== TRUB1 (TruB pseudouridine synthase family member 1) in Chlorocebus sabaeus ==

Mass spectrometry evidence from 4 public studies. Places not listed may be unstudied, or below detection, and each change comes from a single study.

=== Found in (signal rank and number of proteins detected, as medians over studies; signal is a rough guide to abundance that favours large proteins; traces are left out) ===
Vero E6 cells	#2400 of 5100 (2 studies, 2200 to 2600)
COS-7 cells	#3900 of 7900 (1 study)
Vero E6 cells (Chlorocebus sabaeus with Severe acute respiratory syndrome coronavirus 2)	#2900 of 4400 (3 studies, 2800 to 3000)